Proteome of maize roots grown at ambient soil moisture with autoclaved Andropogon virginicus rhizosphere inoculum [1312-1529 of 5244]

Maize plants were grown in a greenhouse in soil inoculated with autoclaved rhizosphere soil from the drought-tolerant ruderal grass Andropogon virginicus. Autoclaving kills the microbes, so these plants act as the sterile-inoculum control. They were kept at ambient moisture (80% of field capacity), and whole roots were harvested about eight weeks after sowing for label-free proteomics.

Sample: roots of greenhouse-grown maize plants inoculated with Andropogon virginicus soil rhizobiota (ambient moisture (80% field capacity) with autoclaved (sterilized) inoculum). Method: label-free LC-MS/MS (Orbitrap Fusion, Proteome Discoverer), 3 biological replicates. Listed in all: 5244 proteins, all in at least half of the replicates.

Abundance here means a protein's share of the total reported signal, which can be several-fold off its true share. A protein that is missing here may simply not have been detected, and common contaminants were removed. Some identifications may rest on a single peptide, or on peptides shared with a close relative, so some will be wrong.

submitted name: 2,3-bisphosphoglycerate-independent phosphoglycerate mutase (PMGI_5): 100 ppm; submitted name: Abscisic stress ripening protein 1 (B6TET7): 100 ppm; Cytochrome b-c1 complex subunit 8 (B6UBC3): 100 ppm; Elongation factor 1-alpha (REFA1_5): 100 ppm; submitted name: Wound-induced protease inhibitor (wip1): 100 ppm; Usp domain-containing protein (Zm00014a_022769): 100 ppm; Peroxidase (PER72_4): 100 ppm; submitted name: Putative glutathione S-transferase GSTU1 (A0A317Y1J7): 100 ppm; submitted name: Calcium-dependent lipid-binding (CaLB domain) family protein (LOC100279462): 100 ppm; Fructose-bisphosphate aldolase (B6UDN1): 100 ppm; submitted name: Thioredoxin family Trp26 (LOC100193621): 100 ppm; submitted name: Heat shock 70 kDa protein 6 chloroplastic (ZEAMMB73_Zm00001d041119): 100 ppm; submitted name: Mitochondrial import inner membrane translocase subunit Tim17/Tim22/Tim23 family protein (LOC100193860): 100 ppm; ER membrane protein complex subunit 8/9-like protein (LOC100276147): 100 ppm; submitted name: Putative acyl-CoA dehydrogenase IBR3 (ZEAMMB73_Zm00001d007158): 100 ppm; submitted name: Oxysterol-binding protein-related protein 3B (LOC100285774): 100 ppm; submitted name: Bifunctional epoxide hydrolase 2 (Ephx2_1): 100 ppm; Protein ROOT HAIR DEFECTIVE 3 homolog (ZEAMMB73_Zm00001d011213): 100 ppm; submitted name: EH domain-containing protein 2 (EHD2): 100 ppm; submitted name: Villin-2 (ZEAMMB73_Zm00001d042084): 100 ppm; Cyanate hydratase (CYN): 100 ppm; submitted name: ADP-ribosylation factor-like protein 8a (ARL8A): 100 ppm; submitted name: PREFOLDIN 1 (ZEAMMB73_Zm00001d016458): 100 ppm; submitted name: Transducin/WD40 repeat-like superfamily protein (ZEAMMB73_Zm00001d044026): 100 ppm; submitted name: Os05g0597150-like protein (LOC100286130): 100 ppm.
submitted name: Splicing factor 3B subunit 1 (LOC100277544): 99 ppm; rRNA N-glycosidase (LOC541814): 99 ppm; submitted name: Lipid binding protein (LOC100191632): 99 ppm; submitted name: 2-haloacrylate reductase (caa43): 99 ppm; submitted name: Acetylornithine deacetylase (LOC100283456): 99 ppm; submitted name: Binding (ZEAMMB73_Zm00001d044845): 99 ppm; Nicalin (LOC100280679): 99 ppm; submitted name: Pentatricopeptide (PPR) repeat protein-like (LOC100274074): 99 ppm; submitted name: Protein mago nashi (Os12g0287200_0): 99 ppm; submitted name: Acid phosphatase (LOC100282868): 98 ppm; submitted name: 40S ribosomal protein S19 (A0A3L6DAG8): 98 ppm; Thioredoxin-like_fold domain-containing protein (Zm00014a_036311): 98 ppm; submitted name: Bifunctional polymyxin resistance arnA protein (LOC542159): 98 ppm; submitted name: Vesicle transport v-SNARE 12 (LOC100191695): 98 ppm; Proteasome subunit beta (ZEAMMB73_Zm00001d033596): 98 ppm; submitted name: Nuclear cap-binding protein subunit 1 (ZEAMMB73_Zm00001d029133): 98 ppm; Carboxypeptidase (ZEAMMB73_Zm00001d048690): 98 ppm; ATP-dependent 6-phosphofructokinase (LOC103630633): 98 ppm; RRM domain-containing protein (LOC100273450): 98 ppm; PWWP domain-containing protein (Zm00014a_014341): 97 ppm; Glucose-6-phosphate 1-epimerase (LOC100282376): 97 ppm; Ubiquitin-like modifier-activating enzyme 5 (LOC100282359): 97 ppm; RuvB-like helicase (LOC100284260): 97 ppm; submitted name: ATP binding protein (LOC100192758): 97 ppm; submitted name: Mitochondrial-processing peptidase alpha subunit (B6TRM9): 97 ppm.
submitted name: Programmed cell death protein 4 (Zm00014a_025509): 97 ppm; Diaminopimelate epimerase (LOC100273435): 97 ppm; Ferritin (A0A3L6GEM9): 97 ppm; submitted name: Chaperonin (LOC100216904): 97 ppm; 1,4-alpha-glucan branching enzyme (LOC542342): 97 ppm; 3-deoxy-manno-octulosonate cytidylyltransferase (KDSB): 96 ppm; Xylose isomerase (ZEAMMB73_Zm00001d007113): 96 ppm; submitted name: Chitinase 2 (CHIT2_0): 96 ppm; Reticulon-like protein (RTNLB2_0): 95 ppm; 3-isopropylmalate dehydrogenase (LOC100283376): 95 ppm; Reticulon-like protein (B6TQ43): 95 ppm; Methenyltetrahydrofolate cyclohydrolase (Zm00014a_020203): 95 ppm; submitted name: Mitochondrial ATP synthase (B6TLY8): 95 ppm; submitted name: Ascorbate-specific transmembrane electron transporter 1 (ZEAMMB73_Zm00001d051272): 95 ppm; submitted name: Alpha/beta-Hydrolases superfamily protein (LOC100282186): 95 ppm; submitted name: Translocon-associated protein beta containing protein (B6SN99): 95 ppm; submitted name: Octicosapeptide/Phox/Bem1p family protein (LOC100279440): 94 ppm; submitted name: Annexin D4 (LOC100273477): 94 ppm; ER membrane protein complex subunit 3 (B6TDG5): 94 ppm; submitted name: Putative splicing factor 3A subunit 1 (LOC103634672): 94 ppm; Protein disulfide-isomerase (ZEAMMB73_Zm00001d054106): 94 ppm; submitted name: Pro-resilin (B6T4Q5): 94 ppm; Protein-serine/threonine phosphatase (LOC542153): 93 ppm; Ras-related protein Rab7 (C0PA34): 93 ppm; submitted name: Heat shock protein 90-5 chloroplastic (LOC100279992): 93 ppm.
submitted name: Serine-threonine kinase receptor-associated protein (B6T3R6): 93 ppm; submitted name: 60S ribosomal protein L21 (B6T766): 93 ppm; submitted name: Fasciclin-like arabinogalactan protein 1 (FLA1_3): 93 ppm; Purple acid phosphatase (PAP2_6): 93 ppm; submitted name: EF-Hand containing protein (B6SSF5): 92 ppm; submitted name: B2 protein (Zm00014a_040928): 92 ppm; Paladin (ZEAMMB73_Zm00001d033104): 92 ppm; Ornithine transcarbamylase (Zm00014a_023544): 92 ppm; Inorganic diphosphatase (LOC100282768): 92 ppm; submitted name: Aspartic proteinase A1 (LOC100282399): 92 ppm; submitted name: UDP-sulfoquinovose synthase, chloroplastic (SQD1): 91 ppm; Quinolinate phosphoribosyltransferase [decarboxylating] (LOC100382929): 91 ppm; Signal recognition particle subunit SRP72 (SRP72): 91 ppm; submitted name: RNA-binding (RRM/RBD/RNP motifs) family protein (LOC100191663): 91 ppm; Pre-mRNA-processing factor 19 (LOC100284255): 91 ppm; submitted name: Adenine nucleotide alpha hydrolase-like superfamily protein (LOC100274324): 91 ppm; submitted name: Thioredoxin-like 4 (LOC100216603): 91 ppm; submitted name: Nuclear transport factor 2 (NTF2) family protein with RNA binding (RRM-RBD-RNP motifs) domain (LOC100193813): 91 ppm; submitted name: Nucleic acid-binding OB-fold-like protein (LOC100283190): 91 ppm; submitted name: NDR1/HIN1-like protein 2 (NHL2_2): 91 ppm; Pyruvate kinase (KPYA_0): 91 ppm; submitted name: LYR motif-containing protein 4 (A0A3L6DID0): 91 ppm; submitted name: Putative calcium-binding protein CML16 (CML16): 91 ppm; submitted name: Binding (ZEAMMB73_Zm00001d045783): 91 ppm; Dihydrolipoamide acetyltransferase component of pyruvate dehydrogenase complex (LOC100283617): 90 ppm.
submitted name: Actin-depolymerizing factor 6 (B6T5N9): 90 ppm; submitted name: Benzoxazinone synthesis9 (ZEAMMB73_Zm00001d031209): 90 ppm; submitted name: Uncharacterized protein (A0A317YCJ5): 90 ppm; submitted name: RNA-binding (RRM/RBD/RNP motifs) family protein (LOC100217268): 90 ppm; submitted name: Chaperone DNA J homolog1 (LOC100382437): 90 ppm; 3-deoxy-8-phosphooctulonate synthase (LOC100191165): 89 ppm; Pyrroline-5-carboxylate reductase (Zm00014a_043528): 89 ppm; submitted name: NADH dehydrogenase2 (LOC100127013): 89 ppm; submitted name: Cyclin-B1-2 (CYCB1-2_1): 89 ppm; Epimerase domain-containing protein (B8A373): 89 ppm; submitted name: Peroxisomal multifunctional enzyme type 2 (LOC100284127): 89 ppm; Alpha-galactosidase (LOC100280970): 89 ppm; Sulfate adenylyltransferase (A0A3L6EHR5): 89 ppm; submitted name: Nodulin-related protein 1 (umc1467): 88 ppm; submitted name: Gamma-interferon-inducible lysosomal thiol reductase (IFI30_0): 88 ppm; submitted name: 60 ribosomal protein L14 (B4FUA9): 88 ppm; Pyridoxal kinase (LOC100283562): 88 ppm; Protein kinase domain-containing protein (B4G0F6): 88 ppm; submitted name: CASP-like protein 1 (LOC100278982): 88 ppm; submitted name: Actin-related protein 4 (LOC100279759): 88 ppm; UMP pyrophosphorylase (LOC100284489): 88 ppm; Dirigent protein (C4J8F6): 88 ppm; ER membrane protein complex subunit 10 (LOC100192648): 87 ppm; submitted name: Acetylglutamate kinase, chloroplastic (NAGK_1): 87 ppm; submitted name: Endoplasmic reticulum vesicle transporter protein (LOC100192107): 87 ppm.
submitted name: Aminopeptidase (ZEAMMB73_Zm00001d023658): 87 ppm; submitted name: Histone H1 (H1_3): 87 ppm; submitted name: Aldose reductase (AR3): 87 ppm; Malate dehydrogenase (LOC100273428): 87 ppm; submitted name: USP family protein (LOC100282352): 87 ppm; Dihydrolipoamide acetyltransferase component of pyruvate dehydrogenase complex (LOC100274483): 87 ppm; submitted name: Long chain acyl-CoA synthetase 5 (LOC103632349): 86 ppm; submitted name: Hexose transporter (pGlcT): 86 ppm; Chlorophyll a-b binding protein, chloroplastic (B6T1H1): 86 ppm; submitted name: DEK domain-containing chromatin associated protein (ZEAMMB73_Zm00001d011979): 86 ppm; Electron transfer flavoprotein subunit alpha (LOC100191322): 86 ppm; NADPH--cytochrome P450 reductase (LOC100279923): 86 ppm; submitted name: Serine carboxypeptidase-like 19 (LOC103626306): 86 ppm; Peroxidase (PER1_2): 86 ppm; 4-diphosphocytidyl-2C-methyl-D-erythritol synthase (LOC100272499): 86 ppm; submitted name: Putative fructokinase-6 chloroplastic (LOC100193286): 86 ppm; submitted name: Vacuolar sorting protein 4b (B6T3Y2): 85 ppm; submitted name: Mitochondrial NADH ubiquinone oxidoreductase 29 kDa subunit (LOC100283857): 85 ppm; submitted name: Plasminogen activator inhibitor 1 RNA-binding protein (LOC103651256): 85 ppm; submitted name: Putative snRK/SAPK family protein kinase (ZEAMMB73_Zm00001d012263): 85 ppm; submitted name: Protein BTR1 (BTR1_0): 85 ppm; Phosphoglycerate mutase (2,3-diphosphoglycerate-independent) (LOC103634611): 85 ppm; Pyruvate dehydrogenase E1 component subunit beta (LOC542607): 85 ppm; submitted name: Proline iminopeptidase (pip): 85 ppm; submitted name: Alpha/beta-Hydrolases superfamily protein (LOC100282281): 85 ppm.
submitted name: 12-oxo-phytodienoic acid reductase (OPR8): 85 ppm; plant cystathionine gamma-synthase (B4F935): 85 ppm; Tubulin beta chain (LOC100383576): 85 ppm; submitted name: Xaa-Pro dipeptidase (B6TL64): 84 ppm; submitted name: AP-1 complex subunit mu-2 (A0A3L6DJN5): 84 ppm; submitted name: Putative glutamyl endopeptidase, chloroplastic (GEP): 84 ppm; submitted name: Flavonoid 3'-monooxygenase (LOC100278079): 84 ppm; Glucose-6-phosphate 1-dehydrogenase (LOC100284317): 84 ppm; Peroxidase (ZEAMMB73_Zm00001d046184): 83 ppm; submitted name: Gibberellin receptor GID1L2 (B6TRC0): 83 ppm; Dolichyl-diphosphooligosaccharide--protein glycosyltransferase subunit 1 (LOC100282884): 83 ppm; ADP,ATP carrier protein (B6SVL2): 83 ppm; Acetolactate synthase (ZEAMMB73_Zm00001d016572): 83 ppm; Succinate dehydrogenase [ubiquinone] iron-sulfur subunit, mitochondrial (LOC100216648): 83 ppm; submitted name: Beta-glucosidase (ZEAMMB73_Zm00001d033651): 83 ppm; submitted name: Xylanase inhibitor protein 1 (LOC100280478): 83 ppm; SLH domain-containing protein (ZEAMMB73_Zm00001d034935): 83 ppm; submitted name: Polyadenylate-binding protein RBP45C (LOC100382170): 82 ppm; submitted name: 3-hydroxybutyryl-CoA dehydrogenase (LOC100191282): 82 ppm; Chorismate mutase 2, cytosolic (CM2): 82 ppm; Ribonucloprotein (LOC100303837): 82 ppm; submitted name: Mitochondrial outer membrane protein porin 4 (ZEAMMB73_Zm00001d027580): 82 ppm; submitted name: Fasciclin-like arabinogalactan protein 10 (LOC100383093): 82 ppm; ATP-dependent 6-phosphofructokinase (LOC100191982): 82 ppm; Glycinamide ribonucleotide synthetase (ZEAMMB73_Zm00001d038859): 82 ppm.
submitted name: 60S ribosomal protein L22-2 (B6TXN7): 82 ppm; submitted name: Lactoylglutathione lyase / glyoxalase I family protein (LOC100282507): 82 ppm; Chlorophyll a-b binding protein, chloroplastic (ZEAMMB73_Zm00001d021435): 82 ppm; submitted name: Nucleic acid-binding OB-fold-like protein (ZEAMMB73_Zm00001d009023): 82 ppm; Transmembrane 9 superfamily member (LOC100381648): 82 ppm; Germin-like protein (B6TVW2): 81 ppm; submitted name: Acyl transferase 9 (AT9_1): 81 ppm; submitted name: HMG1/2-like protein (Zm00014a_009604): 81 ppm; submitted name: Sorbitol dehydrogenase (LOC100283066): 81 ppm; submitted name: Translocase of chloroplast 159 chloroplastic (ZEAMMB73_Zm00001d010852): 81 ppm; submitted name: Heat shock cognate 70 kDa protein 2 (B6U1E4): 81 ppm; submitted name: DIBOA-glucoside dioxygenase BX6 (ZEAMMB73_Zm00001d048634): 81 ppm; Cysteine proteinase inhibitor (cc3): 81 ppm; PKS_ER domain-containing protein (C4J6C4): 81 ppm; RHOMBOID-like protein (LOC100274505): 81 ppm; Glucan endo-1,3-beta-D-glucosidase (At1g64760_1): 80 ppm; submitted name: Heme-binding protein 2 (HEBP2_0): 80 ppm; submitted name: Haloacid dehalogenase-like hydrolase (HAD) superfamily protein (LOC100381841): 80 ppm; Aldehyde dehydrogenase (ALDH3H1_0): 80 ppm; submitted name: Acyl-coenzyme A oxidase 4 peroxisomal (LOC100282107): 80 ppm; submitted name: Dehydrogenase/reductase SDR family member 2 (B6TC19): 80 ppm; submitted name: Stachyose synthase (B6SRV6): 80 ppm; submitted name: 26S proteasome non-ATPase regulatory subunit 11 (A0A3L6FLH8): 80 ppm; Microsomal prostaglandin E synthase 2 (ptges2): 80 ppm; Cleavage and polyadenylation specificity factor subunit 2 (ZEAMMB73_Zm00001d044552): 80 ppm.
Acetyl-coenzyme A synthetase (A0A1D6DQG3): 80 ppm; submitted name: Farnesyl diphosphate synthase3 (LOC100273420): 80 ppm; submitted name: GPI-anchored protein At5g19240 (B6TJC3): 80 ppm; Proline iminopeptidase (LOC100272740): 80 ppm; submitted name: UDP-glycosyltransferase 71B1 (LOC100282080): 80 ppm; VIP1 protein (Zm00014a_012009): 79 ppm; submitted name: Glycolipid transfer protein 1 (GLTP1_1): 79 ppm; Transmembrane 9 superfamily member (TMN10_3): 79 ppm; submitted name: Flowering locus K homology domain (LOC100282270): 79 ppm; submitted name: Cysteine proteinase 2 (ZEAMMB73_Zm00001d020636): 79 ppm; submitted name: Cell cycle and apoptosis regulator protein 2 (Zm00014a_024155): 79 ppm; submitted name: O-methyltransferase ZRP4 (ZRP4_3): 79 ppm; 2-isopropylmalate synthase (B6SWN1): 79 ppm; submitted name: Caleosin (B6U6A9): 79 ppm; submitted name: ASF/SF2-like pre-mRNA splicing factor SRP32 (srp32): 78 ppm; submitted name: Lipoxygenase (lipoxygenase): 78 ppm; submitted name: Endosomal targeting BRO1-like domain-containing protein (LOC100383198): 78 ppm; submitted name: Putative ADP-ribosylation factor GTPase-activating protein AGD8 (Zm00014a_034448): 78 ppm.